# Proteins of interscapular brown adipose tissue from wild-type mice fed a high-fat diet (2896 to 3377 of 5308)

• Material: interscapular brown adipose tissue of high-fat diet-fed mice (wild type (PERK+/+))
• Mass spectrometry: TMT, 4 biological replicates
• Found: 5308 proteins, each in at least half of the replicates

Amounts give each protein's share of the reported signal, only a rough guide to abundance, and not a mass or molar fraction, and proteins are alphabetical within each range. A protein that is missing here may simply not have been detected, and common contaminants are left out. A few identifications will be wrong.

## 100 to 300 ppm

| Symbol | Protein |
| --- | --- |
| Alyref | THO complex subunit 4 |
| Amy1 | Alpha-amylase 1 |
| Glrx5 | Glutaredoxin-related protein 5, mitochondrial |
| Gosr2 | Golgi SNAP receptor complex member 2 |
| Hsdl1 | Inactive hydroxysteroid dehydrogenase-like protein 1 |
| Mbl1 | Mannose-binding protein A |
| Mndal | Myeloid cell nuclear differentiation antigen-like protein |
| Naa10 | Q3V4D5_MOUSE N-acetyltransferase ARD1 homolog (S. cerevisiae), isoform CRA_b |
| Nt5c2 | Cytosolic purine 5'-nucleotidase |
| Taok2 | Serine/threonine-protein kinase TAO2 |

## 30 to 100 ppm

| Gene | Protein name |
| --- | --- |
| 9530003J23Rik | Q8BM26_MOUSE 9530003J23Rik protein |
| Abcc9 | ATP-binding cassette sub-family C member 9 |
| Abcd4 | Lysosomal cobalamin transporter ABCD4 |
| Abcf3 | ATP-binding cassette sub-family F member 3 |
| Abcg2 | Broad substrate specificity ATP-binding cassette transporter ABCG2 |
| Abhd10 | Palmitoyl-protein thioesterase ABHD10, mitochondrial |
| Abhd4 | (Lyso)-N-acylphosphatidylethanolamine lipase |
| Acp2 | Lysosomal acid phosphatase |
| Actbl2 | Beta-actin-like protein 2 |
| Adam9 | Disintegrin and metalloproteinase domain-containing protein 9 |
| Adcy6 | Adenylate cyclase type 6 |
| Agfg1 | Arf-GAP domain and FG repeat-containing protein 1 |
| Agpat1 | 1-acyl-sn-glycerol-3-phosphate acyltransferase alpha |
| Aida | Axin interactor, dorsalization-associated protein |
| Aip | AH receptor-interacting protein |
| Alg5 | Dolichyl-phosphate beta-glucosyltransferase |
| Amdhd2 | N-acetylglucosamine-6-phosphate deacetylase |
| Anapc1 | Anaphase-promoting complex subunit 1 |
| Ano10 | Anoctamin-10 |
| Ap3m1 | AP-3 complex subunit mu-1 |
| Ap4e1 | AP-4 complex subunit epsilon-1 |
| Aprt | Adenine phosphoribosyltransferase |
| Arfgap2 | ADP-ribosylation factor GTPase-activating protein 2 |
| Arhgap31 | Rho GTPase-activating protein 31 |
| Arih1 | E3 ubiquitin-protein ligase ARIH1 |
| Arl8b | ADP-ribosylation factor-like protein 8B |
| Arpin | Arpin |
| Aspg | 60 kDa lysophospholipase |
| Aspscr1 | Tether containing UBX domain for GLUT4 |
| Ass1 | Argininosuccinate synthase |
| Atat1 | Alpha-tubulin N-acetyltransferase 1 |
| Atg3 | Ubiquitin-like-conjugating enzyme ATG3 |
| Atg5 | Autophagy protein 5 |
| Atl2 | Atlastin-2 |
| Atp11b | E9Q0M7_MOUSE Protein Atp11b |
| Atp11c | Phospholipid-transporting ATPase 11C |
| Atp1b1 | Sodium/potassium-transporting ATPase subunit beta-1 |
| Atp2a3 | Sarcoplasmic/endoplasmic reticulum calcium ATPase 3 |
| Atp8a1 | Phospholipid-transporting ATPase IA |
| Bet1 | BET1 homolog |
| Bnip1 | Vesicle transport protein SEC20 |
| Brap | BRCA1-associated protein |
| Brcc3 | Lys-63-specific deubiquitinase BRCC36 |
| Bri3bp | BRI3-binding protein |
| Btd | Biotinidase |
| Btf3 | Transcription factor BTF3 |
| C1qc | Complement C1q subcomponent subunit C |
| C8b | Complement component C8 beta chain |
| Cbx3 | Q9DCC5_MOUSE Cbx3 protein |
| Ccdc124 | Coiled-coil domain-containing protein 124 |
| Ccdc90b | Coiled-coil domain-containing protein 90B, mitochondrial |
| Ccdc91 | Coiled-coil domain-containing protein 91 |
| Ccm2 | Cerebral cavernous malformations protein 2 homolog |
| Cd47 | Leukocyte surface antigen CD47 |
| Cd63 | CD63 antigen |
| Cdk17 | Cyclin-dependent kinase 17 |
| Cdk4 | Cyclin-dependent kinase 4 |
| Cdk5rap3 | CDK5 regulatory subunit-associated protein 3 |
| Cdkn2aip | CDKN2A-interacting protein |
| Cdo1 | Cysteine dioxygenase type 1 |
| Celf1 | CUGBP Elav-like family member 1 |
| Cert1 | Ceramide transfer protein |
| Ces2g | E9PV38_MOUSE Protein Ces2g |
| Chid1 | Chitinase domain-containing protein 1 |
| Chmp1a | Charged multivesicular body protein 1a |
| Chmp2a | Charged multivesicular body protein 2a |
| Chmp3 | Charged multivesicular body protein 3 |
| Chpt1 | Cholinephosphotransferase 1 |
| Ciapin1 | Anamorsin |
| Clip2 | CAP-Gly domain-containing linker protein 2 |
| Cma1 | Chymase |
| Cmtm6 | CKLF-like MARVEL transmembrane domain-containing protein 6 |
| Cnot11 | CCR4-NOT transcription complex subunit 11 |
| Cnp | 2',3'-cyclic-nucleotide 3'-phosphodiesterase |
| Cog4 | Conserved oligomeric Golgi complex subunit 4 |
| Cog7 | Conserved oligomeric Golgi complex subunit 7 |
| Cog8 | Conserved oligomeric Golgi complex subunit 8 |
| Col14a1 | B7ZNH7_MOUSE Collagen alpha-1(XIV) chain |
| Commd10 | COMM domain-containing protein 10 |
| Commd3 | COMM domain-containing protein 3 |
| Commd6 | COMM domain-containing protein 6 |
| Cope | Coatomer subunit epsilon |
| Copg2 | Coatomer subunit gamma-2 |
| Cops8 | COP9 signalosome complex subunit 8 |
| Copz1 | Coatomer subunit zeta-1 |
| Coq2 | 4-hydroxybenzoate polyprenyltransferase, mitochondrial |
| Coro2b | Coronin-2B |
| Cox20 | Cytochrome c oxidase assembly protein COX20, mitochondrial |
| Crip1 | Cysteine-rich protein 1 |
| Crnkl1 | Crooked neck-like protein 1 |
| Crp | C-reactive protein |
| Cryzl1 | Quinone oxidoreductase-like protein 1 |
| Csl | Q80X68_MOUSE Citrate synthase |
| Ctdspl | CTD small phosphatase-like protein |
| Cux1 | Homeobox protein cut-like 1 |
| Cwc22 | Pre-mRNA-splicing factor CWC22 homolog |
| Cwf19l1 | CWF19-like protein 1 |
| Cygb | Cytoglobin |
| Cyp4f37 | Q3V1F1_MOUSE MCG125471 |
| Daglb | Diacylglycerol lipase-beta |
| Dap | Death-associated protein 1 |
| Dbi | Q4VWZ5_MOUSE Acyl-CoA-binding protein |
| Dcun1d2 | DCN1-like protein 2 |
| Ddhd1 | E9QQ38_MOUSE Phospholipase DDHD1 |
| Denr | Density-regulated protein |
| Dguok | Deoxyguanosine kinase, mitochondrial |
| Dhrsx | Polyprenol dehydrogenase |
| Dmd | Dystrophin |
| Dnajb4 | DnaJ homolog subfamily B member 4 |
| Dnajc24 | DnaJ homolog subfamily C member 24 |
| Dnmbp | Dynamin-binding protein |
| Dohh | Deoxyhypusine hydroxylase |
| Dpm1 | Dolichol-phosphate mannosyltransferase subunit 1 |
| Dut | Deoxyuridine 5'-triphosphate nucleotidohydrolase |
| Dync1i2 | Cytoplasmic dynein 1 intermediate chain 2 |
| Ebf3 | Transcription factor COE3 |
| Efemp1 | EGF-containing fibulin-like extracellular matrix protein 1 |
| Efl1 | Elongation factor-like GTPase 1 |
| Egfr | Epidermal growth factor receptor |
| Eif2b3 | B1AUN2_MOUSE MCG14442 |
| Eipr1 | EARP and GARP complex-interacting protein 1 |
| Eloa | Elongin-A |
| Elp2 | Elongator complex protein 2 |
| Elp4 | Elongator complex protein 4 |
| Emilin2 | EMILIN-2 |
| Eno3 | Beta-enolase |
| Enoph1 | Enolase-phosphatase E1 |
| Enpp4 | Bis(5'-adenosyl)-triphosphatase enpp4 |
| Epb41l3 | Band 4.1-like protein 3 |
| Eps8 | Epidermal growth factor receptor kinase substrate 8 |
| Exd2 | Exonuclease 3'-5' domain-containing protein 2 |
| Exosc2 | Exosome complex component RRP4 |
| Fahd1 | Oxaloacetate tautomerase FAHD1, mitochondrial |
| Fam136a | Protein FAM136A |
| Fam171a1 | A2ATK9_MOUSE Family with sequence similarity 171, member A1 |
| Fblim1 | Filamin-binding LIM protein 1 |
| Fcho2 | F-BAR domain only protein 2 |
| Fem1aa | Protein fem-1 homolog A-A |
| Fetub | Fetuin-B |
| Fis1 | Mitochondrial fission 1 protein |
| Fn3k | Fructosamine-3-kinase |
| Fnbp1l | Formin-binding protein 1-like |
| Fntb | Protein farnesyltransferase subunit beta |
| Ftsj1 | tRNA (cytidine(32)/guanosine(34)-2'-O)-methyltransferase |
| Fuca1 | Tissue alpha-L-fucosidase |
| Fut11 | GDP-fucose protein O-fucosyltransferase 4 |
| Fxr2 | Q6P5B5_MOUSE Fragile X mental retardation syndrome-related protein 2 |
| Galc | Galactocerebrosidase |
| Galm | Galactose mutarotase |
| Gar1 | H/ACA ribonucleoprotein complex subunit 1 |
| Gbp3 | Guanylate-binding protein 3 |
| Gclm | Glutamate--cysteine ligase regulatory subunit |
| Gde1 | Glycerophosphodiester phosphodiesterase 1 |
| Get4 | Golgi to ER traffic protein 4 homolog |
| Gfer | FAD-linked sulfhydryl oxidase ALR |
| Gga1 | ADP-ribosylation factor-binding protein GGA1 |
| Ggh | Gamma-glutamyl hydrolase |
| Gimap8 | GTPase IMAP family member 8 |
| Gimap9 | GTPase IMAP family member 9 |
| Gja1 | Gap junction alpha-1 protein |
| Glb1 | Beta-galactosidase |
| Gltp | Glycolipid transfer protein |
| Gmds | GDP-mannose 4,6 dehydratase |
| Gmpr2 | GMP reductase 2 |
| Gnai3 | Guanine nucleotide-binding protein G(i) subunit alpha-3 |
| Gnaz | Guanine nucleotide-binding protein G(z) subunit alpha |
| Gnl1 | Guanine nucleotide-binding protein-like 1 |
| Golga2 | Golgin subfamily A member 2 |
| Golga4 | Golgin subfamily A member 4 |
| Golim4 | Golgi integral membrane protein 4 |
| Gpc4 | Glypican-4 |
| Gpld1 | Q8VCU2_MOUSE Glycosylphosphatidylinositol specific phospholipase D1 |
| Gpnmb | Transmembrane glycoprotein NMB |
| Grb14 | Growth factor receptor-bound protein 14 |
| Grwd1 | Glutamate-rich WD repeat-containing protein 1 |
| Gstm7 | Glutathione S-transferase Mu 7 |
| Hax1 | HCLS1-associated protein X-1 |
| Herc4 | Probable E3 ubiquitin-protein ligase HERC4 |
| Hikeshi | Protein Hikeshi |
| Hint3 | Adenosine 5'-monophosphoramidase HINT3 |
| Hpdl | 4-hydroxyphenylpyruvate dioxygenase-like protein |
| Hras | GTPase HRas |
| Hscb | Iron-sulfur cluster co-chaperone protein HscB |
| Hycc1 | Hyccin |
| Hycc2 | Hyccin 2 |
| Igfbp7 | Insulin-like growth factor-binding protein 7 |
| Igtp | Immunity-related GTPase family M protein 3 |
| Ikbip | E9QMH7_MOUSE Inhibitor of nuclear factor kappa-B kinase-interacting protein |
| Impa2 | Inositol monophosphatase 2 |
| Impdh1 | Inosine-5'-monophosphate dehydrogenase 1 |
| Ints6 | Integrator complex subunit 6 |
| Ipo11 | Importin-11 |
| Ireb2 | Iron-responsive element-binding protein 2 |
| Iscu | Iron-sulfur cluster assembly enzyme ISCU |
| Isg20 | Interferon-stimulated gene 20 kDa protein |
| Isy1 | Pre-mRNA-splicing factor ISY1 homolog |
| Itga2b | Integrin alpha-IIb |
| Itgb2 | Integrin beta-2 |
| Itpk1 | Inositol-tetrakisphosphate 1-kinase |
| Jcad | Junctional cadherin 5-associated protein |
| Jmjd7 | Bifunctional peptidase and (3S)-lysyl hydroxylase Jmjd7 |
| Kbtbd11 | Kelch repeat and BTB domain-containing protein 11 |
| Kgd4 | Alpha-ketoglutarate dehydrogenase component 4 |
| Khdrbs3 | KH domain-containing, RNA-binding, signal transduction-associated protein 3 |
| Kiaa2013 | Uncharacterized protein KIAA2013 |
| Kpna3 | Importin subunit alpha-4 |
| Kpna6 | Importin subunit alpha-7 |
| Kras | GTPase KRas |
| Larp7 | La-related protein 7 |
| Lbr | Delta(14)-sterol reductase LBR |
| Lcat | Phosphatidylcholine-sterol acyltransferase |
| Lclat1 | Lysocardiolipin acyltransferase 1 |
| Lemd3 | Inner nuclear membrane protein Man1 |
| Lgals3bp | Galectin-3-binding protein |
| Lgalsl | Galectin-related protein |
| Lgmn | Legumain |
| Lifr | Leukemia inhibitory factor receptor |
| Lims2 | LIM and senescent cell antigen-like-containing domain protein 2 |
| Lmf2 | Lipase maturation factor 2 |
| Lmtk2 | Serine/threonine-protein kinase LMTK2 |
| Lrg1 | Q91XL1_MOUSE Leucine-rich HEV glycoprotein (Precursor) |
| Lrrc8a | Volume-regulated anion channel subunit LRRC8A |
| Lsm12 | Protein LSM12 |
| Lsm2 | U6 snRNA-associated Sm-like protein LSm2 |
| Lss | Lanosterol synthase |
| M6pr | Cation-dependent mannose-6-phosphate receptor |
| Map3k2 | Mitogen-activated protein kinase kinase kinase 2 |
| Mapk12 | Mitogen-activated protein kinase 12 |
| Mbl2 | Mannose-binding protein C |
| Mcts1 | Malignant T-cell-amplified sequence 1 |
| Mcts2 | Malignant T-cell-amplified sequence 2 |
| Mgat1 | Alpha-1,3-mannosyl-glycoprotein 2-beta-N-acetylglucosaminyltransferase |
| Micall1 | MICAL-like protein 1 |
| Mob4 | MOB-like protein phocein |
| Mocos | Molybdenum cofactor sulfurase |
| Mospd2 | Motile sperm domain-containing protein 2 |
| Mpeg1 | Macrophage-expressed gene 1 protein |
| Mri1 | Methylthioribose-1-phosphate isomerase |
| Mrpl16 | Large ribosomal subunit protein uL16m |
| Mrpl22 | Large ribosomal subunit protein uL22m |
| Mrpl43 | Large ribosomal subunit protein mL43 |
| Mrps10 | Small ribosomal subunit protein uS10m |
| Mrps26 | Small ribosomal subunit protein mS26 |
| Mrps28 | Small ribosomal subunit protein bS1m |
| Mrps6 | Small ribosomal subunit protein bS6m |
| Mrs2 | Magnesium transporter MRS2 homolog, mitochondrial |
| Msh2 | DNA mismatch repair protein Msh2 |
| Msrb2 | Methionine-R-sulfoxide reductase B2, mitochondrial |
| mt-Co1 | Q9MD68_MOUSE Cytochrome c oxidase subunit 1 |
| Mterf2 | Transcription termination factor 2, mitochondrial |
| Mtmr1 | Phosphatidylinositol-3-phosphate phosphatase MTMR1 |
| Mtmr2 | Phosphatidylinositol-3,5-bisphosphate 3-phosphatase MTMR2 |
| Myd88 | Myeloid differentiation primary response protein MyD88 |
| Myef2 | Myelin expression factor 2 |
| Myl1 | Myosin light chain 1/3, skeletal muscle isoform |
| Myl6b | Myosin light chain 6B |
| Naa25 | N-alpha-acetyltransferase 25, NatB auxiliary subunit |
| Naalad2 | N-acetylated-alpha-linked acidic dipeptidase 2 |
| Nadsyn1 | Glutamine-dependent NAD(+) synthetase |
| Nasp | Nuclear autoantigenic sperm protein |
| Nat10 | RNA cytidine acetyltransferase |
| Ncor1 | Nuclear receptor corepressor 1 |
| Ndc1 | Nucleoporin NDC1 |
| Ndufa3 | NADH dehydrogenase [ubiquinone] 1 alpha subcomplex subunit 3 |
| Ndufa8 | NADH dehydrogenase [ubiquinone] 1 alpha subcomplex subunit 8 |
| Ndufs5 | NADH dehydrogenase [ubiquinone] iron-sulfur protein 5 |
| Necap2 | Adaptin ear-binding coat-associated protein 2 |
| Nek6 | Serine/threonine-protein kinase Nek6 |
| Nelfcd | Negative elongation factor D |
| Nfia | Nuclear factor 1 A-type |
| Nmnat1 | Nicotinamide/nicotinic acid mononucleotide adenylyltransferase 1 |
| Nmral1 | NmrA-like family domain-containing protein 1 |
| Nol9 | Polynucleotide 5'-hydroxyl-kinase NOL9 |
| Nop2 | 28S rRNA (cytosine-C(5))-methyltransferase |
| Nop58 | Nucleolar protein 58 |
| Nsdhl | Sterol-4-alpha-carboxylate 3-dehydrogenase, decarboxylating |
| Nub1 | NEDD8 ultimate buster 1 |
| Nubp2 | Cytosolic Fe-S cluster assembly factor NUBP2 |
| Nucks1 | Nuclear ubiquitous casein and cyclin-dependent kinase substrate 1 |
| Nudt18 | 8-oxo-dGDP phosphatase NUDT18 |
| Numb | Protein numb homolog |
| Nup50 | Nuclear pore complex protein Nup50 |
| Obscn | H7BX05_MOUSE Obscurin |
| Orm1 | Alpha-1-acid glycoprotein 1 |
| Orm2 | Alpha-1-acid glycoprotein 2 |
| Os9 | Protein OS-9 |
| Osbpl2 | Oxysterol-binding protein-related protein 2 |
| P01843 | Ig lambda-1 chain C region |
| Pacs1 | Phosphofurin acidic cluster sorting protein 1 |
| Papss1 | Bifunctional 3'-phosphoadenosine 5'-phosphosulfate synthase 1 |
| Papss2 | Bifunctional 3'-phosphoadenosine 5'-phosphosulfate synthase 2 |
| Parp14 | Protein mono-ADP-ribosyltransferase PARP14 |
| Pars2 | Probable proline--tRNA ligase, mitochondrial |
| Parvb | Beta-parvin |
| Pcbd2 | Pterin-4-alpha-carbinolamine dehydratase 2 |
| Pcbp2 | Poly(rC)-binding protein 2 |
| Pcf11 | Pre-mRNA cleavage complex 2 protein Pcf11 |
| Pcnp | PEST proteolytic signal-containing nuclear protein |
| Pdcd10 | Programmed cell death protein 10 |
| Pdcd4 | Programmed cell death protein 4 |
| Peak1 | Inactive tyrosine-protein kinase PEAK1 |
| Pfkfb3 | A2AUP1_MOUSE Protein Pfkfb3 |
| Pgm2l1 | Glucose 1,6-bisphosphate synthase |
| Pgm5 | Phosphoglucomutase-like protein 5 |
| Pgpep1 | Pyroglutamyl-peptidase 1 |
| Pgrmc2 | Membrane-associated progesterone receptor component 2 |
| Phactr4 | Phosphatase and actin regulator 4 |
| Phykpl | 5-phosphohydroxy-L-lysine phospho-lyase |
| Pi4k2a | Phosphatidylinositol 4-kinase type 2-alpha |
| Pigs | GPI-anchor transamidase component PIGS |
| Pigt | GPI-anchor transamidase component PIGT |
| Pik3r1 | Phosphatidylinositol 3-kinase regulatory subunit alpha |
| Pin1 | Peptidyl-prolyl cis-trans isomerase NIMA-interacting 1 |
| Pir | Pirin |
| Plekhf2 | Pleckstrin homology domain-containing family F member 2 |
| Plrg1 | Pleiotropic regulator 1 |
| Pml | Protein PML |
| Pmm2 | Phosphomannomutase 2 |
| Pnn | Pinin |
| Pnpla6 | Patatin-like phospholipase domain-containing protein 6 |
| Pofut1 | GDP-fucose protein O-fucosyltransferase 1 |
| Ppat | Amidophosphoribosyltransferase |
| Ppm1b | Q99NF7_MOUSE Ppm1b protein |
| Ppp1cb | Serine/threonine-protein phosphatase PP1-beta catalytic subunit |
| Ppp1r10 | Serine/threonine-protein phosphatase 1 regulatory subunit 10 |
| Ppp1r12c | Protein phosphatase 1 regulatory subunit 12C |
| Ppp1r18 | Phostensin |
| Ppp2r5b | Serine/threonine-protein phosphatase 2A 56 kDa regulatory subunit beta isoform |
| Ppp2r5d | Q91V89_MOUSE Protein Ppp2r5d |
| Ppp3ca | Protein phosphatase 3 catalytic subunit alpha |
| Ppp3r1 | Calcineurin subunit B type 1 |
| Ppp6r3 | Serine/threonine-protein phosphatase 6 regulatory subunit 3 |
| Prcp | Lysosomal Pro-X carboxypeptidase |
| Prdx2 | Peroxiredoxin-2 |
| Prelid3b | PRELI domain containing protein 3B |
| Prkacb | cAMP-dependent protein kinase catalytic subunit beta |
| Prkg1 | cGMP-dependent protein kinase 1 |
| Prkra | Interferon-inducible double-stranded RNA-dependent protein kinase activator A |
| Prpf31 | U4/U6 small nuclear ribonucleoprotein Prp31 |
| Psma1 | Proteasome subunit alpha type-1 |
| Psma2 | Proteasome subunit alpha type-2 |
| Psmb3 | Proteasome subunit beta type-3 |
| Ptcd2 | Pentatricopeptide repeat-containing protein 2, mitochondrial |
| Ptp4a2 | Protein tyrosine phosphatase type IVA 2 |
| Ptprc | Receptor-type tyrosine-protein phosphatase C |
| Qtrt1 | Queuine tRNA-ribosyltransferase catalytic subunit 1 |
| Rab35 | Ras-related protein Rab-35 |
| Rab6a | Ras-related protein Rab-6A |
| Rab7l1 | E9QLQ7_MOUSE Ras-related protein Rab-7L1 |
| Rabac1 | Prenylated Rab acceptor protein 1 |
| Rae1 | mRNA export factor |
| Ranbp9 | Ran-binding protein 9 |
| Rbbp7 | Histone-binding protein RBBP7 |
| Rbpms | RNA-binding protein with multiple splicing |
| Rbsn | Rabenosyn-5 |
| Relch | RAB11-binding protein RELCH |
| Rftn1 | Raftlin |
| Rgs7 | Regulator of G-protein signaling 7 |
| Rhob | Rho-related GTP-binding protein RhoB |
| Rhog | Rho-related GTP-binding protein RhoG |
| Ric8a | Chaperone Ric-8A |
| Rilp | Rab-interacting lysosomal protein |
| Rmc1 | Regulator of MON1-CCZ1 complex |
| Rmdn2 | Regulator of microtubule dynamics protein 2 |
| Rnf114 | E3 ubiquitin-protein ligase RNF114 |
| Rpl13 | Large ribosomal subunit protein eL13 |
| Rpl18 | Large ribosomal subunit protein eL18 |
| Rpl24 | Large ribosomal subunit protein eL24 |
| Rpl31 | Large ribosomal subunit protein eL31 |
| Rps25 | Small ribosomal subunit protein eS25 |
| Rps6ka1 | Ribosomal protein S6 kinase alpha-1 |
| Rps6ka5 | Ribosomal protein S6 kinase alpha-5 |
| Safb2 | Scaffold attachment factor B2 |
| Sart1 | U4/U6.U5 tri-snRNP-associated protein 1 |
| Scarb1 | Scavenger receptor class B member 1 |
| Sdf4 | 45 kDa calcium-binding protein |
| Sec62 | Translocation protein SEC62 |
| Serpina10 | Protein Z-dependent protease inhibitor |
| Serpinb1a | Leukocyte elastase inhibitor A |
| Setd3 | Actin-histidine N-methyltransferase |
| Sf1 | Splicing factor 1 |
| Sirpa | Q6P6I8_MOUSE Signal-regulatory protein alpha |
| Slc25a15 | Mitochondrial ornithine transporter 1 |
| Slc27a4 | Long-chain fatty acid transport protein 4 |
| Slc44a1 | Choline transporter-like protein 1 |
| Smad5 | Mothers against decapentaplegic homolog 5 |
| Smc2 | Structural maintenance of chromosomes protein 2 |
| Snap47 | Synaptosomal-associated protein 47 |
| Snrpb2 | U2 small nuclear ribonucleoprotein B'' |
| Snrpd2 | Small nuclear ribonucleoprotein Sm D2 |
| Snx14 | Sorting nexin-14 |
| Snx17 | Sorting nexin-17 |
| Sos2 | Son of sevenless homolog 2 |
| Spcs2 | Signal peptidase complex subunit 2 |
| Spg21 | Maspardin |
| Spryd4 | SPRY domain-containing protein 4 |
| Spryd7 | SPRY domain-containing protein 7 |
| Srsf5 | Serine/arginine-rich splicing factor 5 |
| Srsf6 | Serine/arginine-rich splicing factor 6 |
| Ssrp1 | FACT complex subunit SSRP1 |
| Stk4 | Serine/threonine-protein kinase 4 |
| Stub1 | E3 ubiquitin-protein ligase CHIP |
| Stx6 | Syntaxin-6 |
| Surf1 | Surfeit locus protein 1 |
| Synj1 | Synaptojanin-1 |
| Tatdn1 | Deoxyribonuclease TATDN1 |
| Tbc1d1 | TBC1 domain family member 1 |
| Tbc1d8b | TBC1 domain family member 8B |
| Tdrd3 | Tudor domain-containing protein 3 |
| Tes | Testin |
| Tex2 | Testis-expressed protein 2 |
| Tex264 | Testis-expressed protein 264 homolog |
| Thoc5 | THO complex subunit 5 homolog |
| Thyn1 | Thymocyte nuclear protein 1 |
| Tigar | Fructose-2,6-bisphosphatase TIGAR |
| Tinagl1 | Tubulointerstitial nephritis antigen-like |
| Tmem109 | Voltage-gated monoatomic cation channel TMEM109 |
| Tmem223 | Transmembrane protein 223 |
| Tmem263 | Transmembrane protein 263 |
| Tnni2 | Troponin I, fast skeletal muscle |
| Tnpo3 | Transportin-3 |
| Tomm34 | Mitochondrial import receptor subunit TOM34 |
| Tor1aip1 | Torsin-1A-interacting protein 1 |
| Tpd52 | Tumor protein D52 |
| Trappc1 | Trafficking protein particle complex subunit 1 |
| Trappc2l | Trafficking protein particle complex subunit 2-like protein |
| Trappc4 | Trafficking protein particle complex subunit 4 |
| Trappc9 | Trafficking protein particle complex subunit 9 |
| Trim65 | E3 ubiquitin-protein ligase TRIM65 |
| Triobp | TRIO and F-actin-binding protein |
| Trmt112 | Multifunctional methyltransferase subunit TRM112-like protein |
| Tsn | Translin |
| Txlng | Gamma-taxilin |
| Txn2 | Thioredoxin, mitochondrial |
| Txnip | Thioredoxin-interacting protein |
| Txnl1 | Thioredoxin-like protein 1 |
| Txnrd3 | Thioredoxin reductase 3 |
| Ubap1 | Ubiquitin-associated protein 1 |
| Ube2j1 | Ubiquitin-conjugating enzyme E2 J1 |
| Ube3b | Ubiquitin-protein ligase E3B |
| Ube3c | Ubiquitin-protein ligase E3C |
| Ubqln4 | Ubiquilin-4 |
| Ubxn4 | UBX domain-containing protein 4 |
| Uck1 | Uridine-cytidine kinase 1 |
| Uevld | Ubiquitin-conjugating enzyme E2 variant 3 |
| Umps | Uridine 5'-monophosphate synthase |
| Upp1 | Uridine phosphorylase 1 |
| Uqcrb | Cytochrome b-c1 complex subunit 7 |
| Usp19 | Ubiquitin carboxyl-terminal hydrolase 19 |
| Vcan | Versican core protein |
| Vcpip1 | Deubiquitinating protein VCPIP1 |
| Vps25 | Vacuolar protein-sorting-associated protein 25 |
| Vps26c | Vacuolar protein sorting-associated protein 26C |
| Vps33a | Vacuolar protein sorting-associated protein 33A |
| Vps37a | Vacuolar protein sorting-associated protein 37A |
| Vps37c | Vacuolar protein sorting-associated protein 37C |
| Vps54 | Vacuolar protein sorting-associated protein 54 |
| Vps8 | Vacuolar protein sorting-associated protein 8 homolog |
| Vta1 | Vacuolar protein sorting-associated protein VTA1 homolog |
| Washc5 | WASH complex subunit 5 |
| Wbp2 | WW domain-binding protein 2 |
| Wbscr27 | Q8BGM4_MOUSE Protein Wbscr27 |
| Wdr18 | WD repeat-containing protein 18 |
| Wdr36 | Q3TA68_MOUSE Protein Wdr36 |
| Wipi2 | WD repeat domain phosphoinositide-interacting protein 2 |
| Wtap | Pre-mRNA-splicing regulator WTAP |
| Zbtb20 | Zinc finger and BTB domain-containing protein 20 |
| Zbtb8os | Protein archease |
| Zc3h11a | Zinc finger CCCH domain-containing protein 11A |
| Zhx2 | Zinc fingers and homeoboxes protein 2 |
| Znf22 | Zinc finger protein 22 |
| Znrd2 | Protein ZNRD2 |